Drosophila melanogaster Nup50, Nuclear pore complex protein Nup50

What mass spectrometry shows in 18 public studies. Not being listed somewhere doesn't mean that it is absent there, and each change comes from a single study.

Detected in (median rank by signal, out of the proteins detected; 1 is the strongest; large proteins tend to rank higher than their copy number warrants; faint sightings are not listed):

* S2R+ cells  no. 650 of 4200 (1 study)
* preblastoderm embryo extract  no. 530 of 2500 (1 study)
* embryo  no. 470 of 1600 (1 study)
* testis  no. 1100 of 5700 (1 study)
* S2 cells (Drosophila melanogaster with Cricket paralysis virus)  no. 690 of 1400 (1 study)
* S2 cells  no. 720 of 1400 (1 study)
* midgut  no. 1300 of 2400 (1 study)
* larva  no. 2100 of 5100 (2 studies, 2000 to 2100)
* head  no. 2500 of 5800 (2 studies, 2000 to 3000)
* prepupa  no. 3000 of 6900 (1 study)
* whole body  no. 3000 of 4900 (2 studies, 1700 to 4200)

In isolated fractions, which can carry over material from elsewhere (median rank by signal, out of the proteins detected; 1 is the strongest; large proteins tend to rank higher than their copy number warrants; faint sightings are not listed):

* embryo, nuclear matrix  no. 79 of 1300 (1 study)
* embryo, nucleus  no. 180 of 3600 (1 study)
* Kc167 cells, nucleus  no. 230 of 3600 (1 study)
* L2-4 cells, chromatin  no. 280 of 3400 (1 study)
* L2-4 cells, final pellet  no. 380 of 3300 (1 study)
* L2-4 cells, soluble nuclear extract  no. 620 of 3800 (1 study)
* S2 cells, lipid droplets  no. 650 of 4100 (1 study)
* L2-4 cells, cytoplasm  no. 940 of 3300 (1 study)

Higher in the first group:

* P. entomophila infection (6 h) vs uninfected, in dissected guts of adult male Drosophila melanogaster: 2.1× (n=5)
* P. entomophila infection (16 h) vs uninfected, in dissected guts of adult male Drosophila melanogaster: 2.3× (n=5)
* P. entomophila infection (16 h) vs uninfected, in dissected guts of adult female Drosophila melanogaster: 2.1× (n=5)

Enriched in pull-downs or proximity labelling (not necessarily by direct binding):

* Golgi Mgat2-TurboID vs lacZ without TurboID, in NeutrAvidin pull-downs of biotinylated proteins from fat body of Drosophila melanogaster larvae 6 h after wing imaginal disc ablation: 2.4× (n=3)
* cytosolic V5-TurboID vs lacZ without TurboID, in NeutrAvidin pull-downs of biotinylated proteins from fat body of Drosophila melanogaster larvae 6 h after wing imaginal disc ablation: 15× (n=3)
* Golgi Mgat2-TurboID vs lacZ without TurboID, in NeutrAvidin pull-downs of biotinylated proteins from fat body of Drosophila melanogaster larvae 0 h after wing imaginal disc ablation: 3.5× (n=3)
* cytosolic V5-TurboID vs lacZ without TurboID, in NeutrAvidin pull-downs of biotinylated proteins from fat body of Drosophila melanogaster larvae 0 h after wing imaginal disc ablation: 18× (n=3); this study has 3 more such comparisons